== LRRN1, Leucine-rich repeat neuronal protein 1, Homo sapiens [Q6UXK5] ==

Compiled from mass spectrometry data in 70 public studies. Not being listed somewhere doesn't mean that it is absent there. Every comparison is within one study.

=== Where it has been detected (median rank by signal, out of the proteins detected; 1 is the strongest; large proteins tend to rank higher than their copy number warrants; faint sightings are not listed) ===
- ARPE-19 cells: #1200 of 8300 (1 study)
- cerebrospinal fluid: #600 of 1100 (4 studies, 530 to 970)
- iPSC-derived retinal pigment epithelium: #2000 of 7600 (1 study)
- 2-cell embryo: #2400 of 6100 (1 study)
- germinal vesicle oocytes: #2500 of 6000 (1 study)
- neural progenitor cells: #2900 of 7500 (2 studies, 2400 to 3300)
- foreskin fibroblasts: #3200 of 9000 (1 study)
- embryoid bodies: #3100 of 7200 (1 study)
- brain: #3000 of 6300 (1 study)
- neural stem cells: #3500 of 8400 (2 studies, 2500 to 4500)
- iPS cells: #3400 of 7100 (2 studies, 2700 to 4100)
- embryonic stem cells: #3800 of 8100 (4 studies, 1300 to 4400)
- iPSC-derived neuronal cells: #3700 of 7600 (1 study)
- cortical organoids: #3000 of 4800 (1 study)
- induced pluripotent stem cells: #3800 of 7800 (11 studies, middle half 2500 to 3900)
- iPSC-derived neural cells: #4000 of 8300 (1 study)
- iPSC-derived macrophages: #4300 of 9100 (1 study)
- retinal pigment epithelium: #3800 of 7100 (1 study)
- COR-L24 cells: #4300 of 8500 (1 study)
- U2OS cells: #4400 of 9000 (2 studies, 3500 to 5400)
- induced neurons: #4100 of 7600 (3 studies, 4000 to 4900)
- cerebral organoids: #4100 of 7700 (2 studies, 3200 to 5100)
- iPSC-derived dopaminergic neurons: #4500 of 8800 (1 study)
- iPSC-derived cardiac cells: #4000 of 6800 (1 study)
- brain organoids (Homo sapiens with Oropouche virus): #3500 of 5200 (1 study)
- LNCaP AI cells: #4200 of 6700 (1 study)
- prefrontal cortex: #4900 of 8500 (1 study)
- iPSC-derived neurons: #5000 of 7500 (2 studies, 4800 to 5200)
- SU.86.86 cells: #5200 of 7900 (1 study)
- iPSC-derived astrocytes (Homo sapiens with JC polyomavirus): #5300 of 7600 (1 study)
- iPSC-derived cardiomyocytes: #6700 of 11000 (1 study)

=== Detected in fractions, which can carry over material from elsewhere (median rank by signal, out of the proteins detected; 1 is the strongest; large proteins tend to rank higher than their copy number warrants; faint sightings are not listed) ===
- plasma cells, cell surface: #520 of 3500 (1 study)
- ARPE-19 cells, extracellular vesicles: #470 of 1700 (1 study)

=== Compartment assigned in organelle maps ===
- nucleus (UniProt gives membrane): NCI-H1568 cells
- plasma membrane: U2OS cells

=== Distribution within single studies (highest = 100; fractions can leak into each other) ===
- BT-549 cells 100, LCC2 cells 71, HCC1187 cells 35, HCC1954 cells 22, down to HCC70 cells 15
- BT-549 cells 100, MDA-MB-453 cells 17, SUM185PE cells 14, HCC1599 cells 13, down to HCC2157 cells 11
- induced pluripotent stem cells 100, embryoid bodies 51, foreskin fibroblasts 5
- induced pluripotent stem cells 100, HT-29 cells 7, RKO cells 6
- embryonic stem cells 100, embryoid bodies 74, foreskin fibroblasts 40
- embryonic stem cells 100, embryoid bodies 63, foreskin fibroblasts 35
- COR-L24 cells 100, SU.86.86 cells 36, TT cells 13

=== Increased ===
- Torin vs DMSO — cultured human cells (FamB set) — 1.9× (n=4)
- Torin plus ATR inhibitor vs Torin alone — cultured human cells (FamB set) — 1.6× (n=4)
- 3D bioreactor vs 2D plate culture, supermeres — conditioned medium of human DiFi colorectal cancer cells — quantified only in Supermere 3D (n=3)
- chloroquine vs untreated — human Hap1 cells — 3.1× (n=2)
- chloroquine vs untreated, both DDI2 knockout — human Hap1 cells — 4.5× (n=2)
- 1 mM FAC vs untreated — human Huh7 hepatoma cells — 1.6× (n=4)
- 10 mM FAC vs untreated — human Huh7 hepatoma cells — 3× (n=4)
- 1 mM FAC with copper vs untreated — human Huh7 hepatoma cells — 1.6× (n=4)
- 10 mM FAC with copper vs untreated — human Huh7 hepatoma cells — 2.9× (n=4)
- day 1 vs day 0 of neuronal differentiation — H9 human embryonic stem cells differentiating into induced neurons by NGN2 induction — 1.9× (n=2)
- iPSC 201B7 vs parental dermal fibroblasts — human induced pluripotent stem cells 201B7 vs human dermal fibroblasts HDF1388 in culture — quantified only in iPSC (n=3)
- IGF1 supplementation vs none, day 7 of differentiation — primary human myotubes differentiated in culture from skeletal muscle myoblasts in serum-free medium — 2.6× (n=4)
- IGF1 supplementation vs none, day 8 of differentiation — primary human myotubes differentiated in culture from skeletal muscle myoblasts in serum-free medium — 2.6× (n=4)
- IGF1 supplementation vs none, day 9 of differentiation — primary human myotubes differentiated in culture from skeletal muscle myoblasts in serum-free medium — 1.8× (n=4)
- day 10 vs day 1 of differentiation, with IGF1 — primary human myotubes differentiated in culture from skeletal muscle myoblasts in serum-free medium — 3.4× (n=4)
- IFN-γ (48 h) vs no IFN-γ, both with negative control siRNA — human NCI-H1944 lung adenocarcinoma cells — 1.3× (n=3)
- day 8 vs day 0 of neuronal induction, 2D culture — human ReNcell neural stem cells differentiated into neurons — 1.7× (n=2)
- day 18 vs day 0 of neuronal induction, 2D culture — human ReNcell neural stem cells differentiated into neurons — 1.5× (n=2)
- day 3 vs day 0 of neuronal induction, 3D culture — human ReNcell neural stem cells differentiated into neurons — 1.6× (n=2)
- day 8 vs day 0 of neuronal induction, 3D culture — human ReNcell neural stem cells differentiated into neurons — 1.9× (n=2)
- day 18 vs day 0 of neuronal induction, 3D culture — human ReNcell neural stem cells differentiated into neurons — 2.1× (n=2)

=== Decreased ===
- LPS (24 h) vs untreated — differentiated polarized monolayers of human ARPE-19 cells — 1.9× (n=3)
- prototypic OROV BeAn infection vs mock — brain organoids derived from human induced pluripotent stem cells — 6.1× (n=3)
- novel reassortant OROV infection vs mock — brain organoids derived from human induced pluripotent stem cells — 4.8× (n=3)
- subarachnoid hemorrhage vs control — cerebrospinal fluid from human patients — 1.5× (n=4)
- cortical organoids (IDMA medium) vs undifferentiated iPSCs — 10-week cortical organoids differentiated from human induced pluripotent stem cells vs human induced pluripotent stem cells (UCLiOO017-A-1 line) — 9.2× (n=3)
- embryoid bodies vs iPSCs — embryoid bodies differentiated from human hi12 iPSCs vs human hi12 induced pluripotent stem cells — 2× (n=3)
- embryoid body differentiation vs undifferentiated stem cells — embryoid bodies differentiated from human H9 embryonic stem cells vs human H9 embryonic stem cells — 1.3× (n=3)
- embryoid body differentiation vs undifferentiated stem cells — embryoid bodies differentiated from human HS980 embryonic stem cells vs human HS980 embryonic stem cells — 1.6× (n=3)
- induced hepatocytes vs iPSCs, both control — induced hepatocytes differentiated from human iPSCs in culture vs human induced pluripotent stem cells — quantified only in iPSC control (n=5)
- Ngn2-induced neurons (18 days) vs hiPSCs — human hiPSC-derived Ngn2-induced neurons vs human hiPSCs — 3.9× (n=2)
- day 4 vs day 0 of neuronal differentiation — H9 human embryonic stem cells differentiating into induced neurons by NGN2 induction — 2.5× (n=2)
- day 6 vs day 0 of neuronal differentiation — H9 human embryonic stem cells differentiating into induced neurons by NGN2 induction — 3.8× (n=2)
- day 8 vs day 0 of neuronal differentiation — H9 human embryonic stem cells differentiating into induced neurons by NGN2 induction — 7× (n=2)
- day 10 vs day 0 of neuronal differentiation — H9 human embryonic stem cells differentiating into induced neurons by NGN2 induction — 5.2× (n=2)
- day 12 vs day 0 of neuronal differentiation — H9 human embryonic stem cells differentiating into induced neurons by NGN2 induction — 8.2× (n=2)
- 9 days of differentiation vs undifferentiated iPSCs — human iPSC-derived NGN2-induced glial-free excitatory neurons (igNeurons) differentiated from iPSCs — 1.6× (n=3)
- day 40 neurons vs undifferentiated iPSCs — human iPSC-derived NGN2-induced glial-free excitatory neurons (igNeurons) differentiated from iPSCs — 4.1× (n=3)
- day 7 of neuronal induction vs undifferentiated iPSCs — human iPSC-derived cells carrying doxycycline-inducible NGN2, cultured feeder-free — 1.6× (n=3)
- iPSC-derived endothelial cells (day 21) vs undifferentiated iPSCs — human iPSC-derived endothelial cells vs human induced pluripotent stem cells — quantified only in iPSC (n=3)
- day 17 of differentiation vs day 0 — human induced pluripotent stem cells differentiated into keratinocytes in culture — 8.6× (n=5)
- passage 0 vs day 17 of differentiation — human induced pluripotent stem cells differentiated into keratinocytes in culture — 2.1× (n=5)
- day 3 of neuronal differentiation vs undifferentiated iPSCs — human KOLF2.1J iPSCs differentiated into neurons in culture — 1.9× (n=5)
- day 7 of neuronal differentiation vs undifferentiated iPSCs — human KOLF2.1J iPSCs differentiated into neurons in culture — 2.5× (n=5)
- day 10 of neuronal differentiation vs undifferentiated iPSCs — human KOLF2.1J iPSCs differentiated into neurons in culture — 2× (n=5)
- day 14 of neuronal differentiation vs undifferentiated iPSCs — human KOLF2.1J iPSCs differentiated into neurons in culture — 1.9× (n=5); this study has 2 more such comparisons
- day 3 vs day 0 of doxycycline-induced NGN3 differentiation — human NGN3-inducible iPSC-derived neurons (NGN3m line) differentiated in culture — quantified only in Day 0 (n=3)
- day 5 vs day 0 of doxycycline-induced NGN3 differentiation — human NGN3-inducible iPSC-derived neurons (NGN3m line) differentiated in culture — quantified only in Day 0 (n=3)
- day 4 of differentiation vs day 0 iPSCs — human Ff-I01 iPSCs differentiated into hepatocyte-like cells in 2D culture — 3.5× (n=2)
- day 7 of differentiation vs day 0 iPSCs — human Ff-I01 iPSCs differentiated into hepatocyte-like cells in 2D culture — 2.5× (n=3)
- day 9 of differentiation vs day 0 iPSCs — human Ff-I01 iPSCs differentiated into hepatocyte-like cells in 2D culture — 2.5× (n=3)
- day 11 of differentiation vs day 0 iPSCs — human Ff-I01 iPSCs differentiated into hepatocyte-like cells in 2D culture — 6.1× (n=3); this study has 3 more such comparisons
- 10 nM R1881 vs ethanol vehicle — human LNCaP cells grown in charcoal-stripped serum medium — quantified only in vehicle (n=3)
- 5 uM brequinar (24 h) vs DMSO — human PaTu-8902 pancreatic cancer cells — 1.5× (n=3)
- 5 uM brequinar (7 days) vs DMSO — human PaTu-8902 pancreatic cancer cells — 1.5× (n=3)
- 12 h after enzymatic dissociation vs undissociated monolayer — human induced pluripotent stem cell-derived retinal pigment epithelium monolayers — 1.9× (n=3)
- 48 h after enzymatic dissociation vs undissociated monolayer — human induced pluripotent stem cell-derived retinal pigment epithelium monolayers — 1.4× (n=3)
- 1 day vs 0 min of differentiation — human pluripotent stem cells differentiating into cerebral organoids — 1.4× (n=4)
- 4 days vs 0 min of differentiation — human pluripotent stem cells differentiating into cerebral organoids — 1.3× (n=4)
- 8 days vs 0 min of differentiation — human pluripotent stem cells differentiating into cerebral organoids — 1.4× (n=4)
- day 60 vs day 40 — intact dorsal forebrain-enriched telencephalic organoids grown from human H9 embryonic stem cells — 3.2× (n=3)
- day 90 vs day 60 — intact dorsal forebrain-enriched telencephalic organoids grown from human H9 embryonic stem cells — 1.4× (n=3)
- 32 °C vs 37 °C in non-silencing control cells — human U-2 OS osteosarcoma cells — quantified only in control 37 °C (n=4)
- EL133 vs DMSO — human U2OS cells — 1.7× (n=4)

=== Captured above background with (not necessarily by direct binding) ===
- endocytosed biotinylated capture vs control capture, hypoxia — streptavidin pull-downs from patient-derived glioblastoma culture U3047MG — quantified only in Endocytosed hypoxia (n=3)

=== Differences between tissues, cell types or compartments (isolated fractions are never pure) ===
- fibroblasts vs iPSCs — Homo sapiens — 17× lower (n=3)
- foreskin fibroblasts vs H9 embryonic stem cells — Homo sapiens — 2.4× lower (n=3)
- foreskin fibroblasts vs HS980 embryonic stem cells — Homo sapiens — 2.9× lower (n=3)
- HT-29 cells vs iPSCs — Homo sapiens — 15× lower (n=3)
- HUVECs vs iPSCs — Homo sapiens — quantified only in iPSC (n=3)
- RKO cells vs iPSCs — Homo sapiens — 17× lower (n=3)